Sgs5 (Salivary glue protein Sgs-5) in Drosophila melanogaster

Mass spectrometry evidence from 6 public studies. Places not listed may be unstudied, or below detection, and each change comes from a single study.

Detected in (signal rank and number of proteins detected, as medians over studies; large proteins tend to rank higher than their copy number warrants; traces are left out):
- midgut — #430 of 1400 (1 study)
- flight muscle — #600 of 2200 (1 study)
- prepupa — #2300 of 6900 (1 study)
- whole body — #2800 of 5100 (2 studies, 2000 to 3700)

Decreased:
- POLγ exonuclease-deficient mtDNA mutator vs tamas wild-type control [whole third instar Drosophila melanogaster larvae]: 2x (n=4)